**Metabolites identified in Assam tea leaves (Camellia sinensis)**

Dry Assam tea leaves from Camellia sinensis were extracted and analysed by untargeted liquid chromatography with tandem mass spectrometry as part of a broad survey of foods. Compounds were named by matching their fragmentation spectra to reference libraries, so only a small share of the tea's chemistry is captured.

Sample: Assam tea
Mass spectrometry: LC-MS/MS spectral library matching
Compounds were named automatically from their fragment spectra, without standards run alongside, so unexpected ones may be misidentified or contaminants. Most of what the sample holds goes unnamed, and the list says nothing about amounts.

Adenine
Afzelechin
Phenylalanine
Theobromine
Tryptophan
Tyrosine

Theobromine is a methylxanthine related to caffeine, and tea plants make it on the way to caffeine. Afzelechin is a flavan-3-ol of the same family as the catechins that dominate tea leaves.